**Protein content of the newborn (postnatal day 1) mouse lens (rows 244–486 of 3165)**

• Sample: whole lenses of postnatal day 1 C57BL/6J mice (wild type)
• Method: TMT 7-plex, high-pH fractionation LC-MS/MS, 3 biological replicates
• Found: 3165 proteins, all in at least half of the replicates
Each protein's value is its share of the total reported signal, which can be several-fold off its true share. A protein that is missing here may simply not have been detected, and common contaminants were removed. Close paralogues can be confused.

244. Rpl37 [Q9D823]  260 ppm
245. Flna [Q8BTM8]  250 ppm
246. Rpl18 [P35980]  250 ppm
247. Aprt [P08030]  250 ppm
248. Ddb1 [Q3U1J4]  250 ppm
249. Rab1a/Rab1b [P62821]  250 ppm
250. Psmd2 [Q8VDM4]  250 ppm
251. Snd1 [Q78PY7]  240 ppm
252. Psma1 [Q9R1P4]  240 ppm
253. Ctnnb1 [Q02248]  240 ppm
254. Rps11 [P62281]  240 ppm
255. Rps7 [P62082]  240 ppm
256. Rpl10 [Q6ZWV3]  240 ppm
257. Nudc/Camk2g/Camk2d/… [O35685]  240 ppm
258. Vwa5a [Q99KC8]  240 ppm
259. Hnrnpa1 [P49312]  240 ppm
260. Hmgn2 [P09602]  240 ppm
261. Rps15a [P62245]  230 ppm
262. Tbcb [Q9D1E6]  230 ppm
263. Tbca [P48428]  230 ppm
264. Ahcy [P50247]  230 ppm
265. Nedd4 [P46935]  230 ppm
266. Yars1 [Q91WQ3]  230 ppm
267. Ckap5 [A2AGT5]  230 ppm
268. Rpl14 [Q9CR57]  230 ppm
269. Pfkl [P12382]  230 ppm
270. Psmc5/Psmc1/Psmc4 [P62196]  230 ppm
271. Naa15 [Q80UM3]  220 ppm
272. Erp29 [P57759]  220 ppm
273. Rpl17/Tln2 [Q9CPR4]  220 ppm
274. Hnrnpa3 [Q8BG05]  220 ppm
275. Psat1 [Q99K85]  220 ppm
276. Hnrnpm [Q9D0E1]  220 ppm
277. Cttn [Q60598]  220 ppm
278. Cap2 [Q9CYT6]  220 ppm
279. Rps5 [P97461]  220 ppm
280. Pakap [O54931]  220 ppm
281. Rab10/Rab1a/Rab3a/… [P61027]  220 ppm
282. Atxn10 [P28658]  220 ppm
283. Lars1 [Q8BMJ2]  220 ppm
284. Rac1 [P63001]  220 ppm
285. Rpl24 [Q8BP67]  220 ppm
286. Tjp1 [P39447]  220 ppm
287. Rab11b [P46638]  220 ppm
288. Psmc3 [O88685]  210 ppm
289. Got2 [P05202]  210 ppm
290. Elob [P62869]  210 ppm
291. Actn4/Actn1 [P57780]  210 ppm
292. Rpl23 [P62830]  210 ppm
293. Atp1a1 [Q8VDN2]  210 ppm
294. Eif3l [Q8QZY1]  210 ppm
295. Nsfl1c [Q9CZ44]  200 ppm
296. Ppa1 [Q9D819]  200 ppm
297. Ide [Q9JHR7]  200 ppm
298. Psmb5 [O55234]  200 ppm
299. Aco2 [Q99KI0]  200 ppm
300. Tln1 [P26039]  200 ppm
301. Flnb/Flna/Flnc [Q80X90]  200 ppm
302. Psma4 [Q9R1P0]  200 ppm
303. Map4 [P27546]  200 ppm
304. Psma7 [Q9Z2U0]  190 ppm
305. Rrbp1 [Q99PL5]  190 ppm
306. Psmc1 [P62192]  190 ppm
307. S100a6 [P14069]  190 ppm
308. Rpl19/Rpl35 [P84099]  190 ppm
309. Cyrib [Q921M7]  190 ppm
310. Eif3j2 [Q66JS6]  190 ppm
311. Nrcam [Q810U4]  190 ppm
312. Cars1 [Q9ER72]  190 ppm
313. Bpnt1 [Q9Z0S1]  190 ppm
314. Eif2s2 [Q99L45]  190 ppm
315. Blmh [Q8R016]  190 ppm
316. Psmc2 [P46471]  190 ppm
317. Rnh1 [Q91VI7]  180 ppm
318. Sars1 [P26638]  180 ppm
319. Npepps [Q11011]  180 ppm
320. Mgarp [Q8VI64]  180 ppm
321. Tma7/Rpl38/Exog/… [Q8K003]  180 ppm
322. Gars1 [Q9CZD3]  180 ppm
323. H1-0 [P10922]  180 ppm
324. Prep [Q9QUR6]  180 ppm
325. Glod4 [Q9CPV4]  180 ppm
326. Hnrnpd [Q60668]  180 ppm
327. Eif3b [Q8JZQ9]  180 ppm
328. Hint1 [P70349]  180 ppm
329. Dynll2 [Q9D0M5]  180 ppm
330. Ap1b1/Ap2b1 [O35643]  180 ppm
331. Eif5 [P59325]  180 ppm
332. Ganab [Q8BHN3]  180 ppm
333. Atp2a2 [O55143]  170 ppm
334. Prkcsh [O08795]  170 ppm
335. Rpl32 [P62911]  170 ppm
336. Psma6 [Q9QUM9]  170 ppm
337. Dars1 [Q922B2]  170 ppm
338. Pgd [Q9DCD0]  170 ppm
339. Igf2r [Q07113]  170 ppm
340. Rpl9 [P51410]  170 ppm
341. Ckap4 [Q8BMK4]  170 ppm
342. Aars1 [Q8BGQ7]  170 ppm
343. Usp5 [P56399]  170 ppm
344. Syncrip [Q7TMK9]  170 ppm
345. Psmd13 [Q9WVJ2]  170 ppm
346. H2ac20/H2ac21/H2ac8/… [Q64523]  170 ppm
347. Rpl31 [P62900]  170 ppm
348. Actc1 [P68033]  170 ppm, found in 2 of 3
349. Epb41l3/Epb41l2 [Q9WV92]  160 ppm
350. Lim2 [P56563]  160 ppm
351. Ptges3 [Q9R0Q7]  160 ppm
352. Anp32a [O35381]  160 ppm
353. Vars1 [Q9Z1Q9]  160 ppm
354. Clta [O08585]  160 ppm
355. Iars1 [Q8BU30]  160 ppm
356. Ube2n [P61089]  160 ppm
357. Akr1b1 [P45376]  160 ppm
358. Eif4g1 [Q6NZJ6]  160 ppm
359. Set [Q9EQU5]  160 ppm
360. Anxa2 [P07356]  160 ppm
361. Rad23b/Rad23a [P54728]  160 ppm
362. Fscn1 [Q61553]  160 ppm
363. Gspt1 [Q8R050]  160 ppm
364. Btf3l4/Btf3 [Q9CQH7]  160 ppm
365. Trim28 [Q62318]  160 ppm
366. Map1b [P14873]  160 ppm
367. Pdcd6ip [Q9WU78]  160 ppm
368. Hyou1 [Q9JKR6]  160 ppm
369. Rars1 [Q9D0I9]  160 ppm
370. Kif5b [Q61768]  150 ppm
371. Slc25a5 [P51881]  150 ppm
372. Slc25a3 [Q8VEM8]  150 ppm
373. P4ha1 [Q60715]  150 ppm
374. Slc2a1 [P17809]  150 ppm
375. Eif5b [Q05D44]  150 ppm
376. Hmgb2 [P30681]  150 ppm
377. Otub1 [Q7TQI3]  150 ppm
378. Arl3 [Q9WUL7]  150 ppm
379. Psmd11 [Q8BG32]  150 ppm
380. Psma5 [Q9Z2U1]  150 ppm
381. Psmc4 [P54775]  150 ppm
382. Bcl2l13 [P59017]  150 ppm
383. Psmd3 [P14685]  150 ppm
384. Pcbp1 [P60335]  150 ppm
385. Rps28 [P62858]  150 ppm
386. Txn [P10639]  150 ppm
387. Psma3 [O70435]  150 ppm
388. Ube2v2/Ube2v1 [Q9D2M8]  140 ppm
389. Myo1b [P46735]  140 ppm
390. Pea15 [Q62048]  140 ppm
391. Ranbp1 [P34022]  140 ppm
392. Cse1l [Q9ERK4]  140 ppm
393. H3-5/H3c1/H3c2 [P02301]  140 ppm
394. Septin2 [P42208]  140 ppm
395. Rpl30 [P62889]  140 ppm
396. H1-1 [P43275]  140 ppm
397. Pdcd5 [P56812]  140 ppm
398. Chmp4b [Q9D8B3]  140 ppm
399. Kif1a/Kif1b/Kif1c [P33173]  140 ppm
400. Rps17 [P63276]  140 ppm
401. Pafah1b1 [P63005]  140 ppm
402. Pgls [Q9CQ60]  140 ppm
403. H4c1 [P62806]  140 ppm
404. Cfl2/Cfl1 [P45591]  140 ppm
405. Rps23 [P62267]  140 ppm
406. Acly [Q91V92]  140 ppm
407. Gart [Q64737]  140 ppm
408. Metap1 [Q8BP48]  140 ppm
409. Cs [Q9CZU6]  140 ppm
410. Prkar1a [Q9DBC7]  140 ppm
411. Rps15 [P62843]  140 ppm
412. Psmd12 [Q9D8W5]  140 ppm
413. Cand2/Cand1 [Q6ZQ73]  130 ppm
414. Ddx39b/Ddx39a [Q9Z1N5]  130 ppm
415. Snx1 [Q9WV80]  130 ppm
416. Eif3h [Q91WK2]  130 ppm
417. Hnrnpab [Q99020]  130 ppm
418. Lap3 [Q9CPY7]  130 ppm
419. Sfpq [Q8VIJ6]  130 ppm
420. Phpt1 [Q9DAK9]  130 ppm
421. Copa [Q8CIE6]  130 ppm
422. Atic [Q9CWJ9]  130 ppm
423. Herc4 [Q6PAV2]  130 ppm
424. Psmc6 [P62334]  130 ppm
425. Rpl35 [Q6ZWV7]  130 ppm
426. Pgm5/Pgm1 [Q8BZF8]  130 ppm
427. Ppid/Ranbp2 [Q9CR16]  130 ppm
428. Rpl27a [P14115]  130 ppm
429. Macf1 [Q9QXZ0]  130 ppm
430. Psmd6 [Q99JI4]  130 ppm
431. Cbr1 [P48758]  130 ppm
432. Msn [P26041]  130 ppm
433. Dbi [P31786]  120 ppm
434. Ube2l3 [P68037]  120 ppm
435. Sec31a [Q3UPL0]  120 ppm
436. Dctn2 [Q99KJ8]  120 ppm
437. Usp9x [P70398]  120 ppm
438. Rhoa/Rhoc [Q9QUI0]  120 ppm
439. Ddx1 [Q91VR5]  120 ppm
440. Cdc42 [P60766]  120 ppm
441. Nars1 [Q8BP47]  120 ppm
442. Myh10 [Q61879]  120 ppm
443. Copb2 [O55029]  120 ppm
444. Rpl37a [P61514]  120 ppm
445. Cul3 [Q9JLV5]  120 ppm
446. Atp6v1a [P50516]  120 ppm
447. Rilpl1 [Q9JJC6]  120 ppm
448. Ipo7 [Q9EPL8]  120 ppm
449. Tppp3 [Q9CRB6]  120 ppm
450. Gcn1 [E9PVA8]  120 ppm
451. Eif4g3/Eif4g1 [Q80XI3]  120 ppm
452. Akr1a1 [Q9JII6]  120 ppm
453. Ahsa1 [Q8BK64]  120 ppm
454. Abce1 [P61222]  120 ppm
455. Strap [Q9Z1Z2]  120 ppm
456. Rpl38 [Q9JJI8]  120 ppm
457. Ube2m [P61082]  120 ppm
458. Anxa5 [P48036]  120 ppm
459. Ola1 [Q9CZ30]  120 ppm
460. Eif3e [P60229]  120 ppm
461. Atp5po [Q9DB20]  120 ppm
462. Prmt1 [Q9JIF0]  120 ppm
463. Khsrp/Fubp1 [Q3U0V1]  120 ppm
464. Ctsd [P18242]  120 ppm
465. Ak2 [Q9WTP6]  110 ppm
466. Adprh [P54923]  110 ppm
467. Psmd8 [Q9CX56]  110 ppm
468. Eif4b [Q8BGD9]  110 ppm
469. Atp5f1c/Tln1 [Q91VR2]  110 ppm
470. Glrx3 [Q9CQM9]  110 ppm
471. Plaat3 [Q8R3U1]  110 ppm
472. Mtpn [P62774]  110 ppm
473. Rpn1 [Q91YQ5]  110 ppm
474. Cox4i1 [P19783]  110 ppm
475. H1-3 [P43277]  110 ppm
476. Igf2bp1 [O88477]  110 ppm
477. Etf1 [Q8BWY3]  110 ppm
478. Prdx5 [P99029]  110 ppm
479. Nasp [Q99MD9]  110 ppm
480. Hbb-y [P02104]  110 ppm
481. Ddx19a [Q61655]  110 ppm
482. Cacybp [Q9CXW3]  110 ppm
483. Tpm3/Tpm1 [P21107]  110 ppm
484. Rap1b [Q99JI6]  110 ppm
485. Qars1 [Q8BML9]  110 ppm
486. Cops4 [O88544]  110 ppm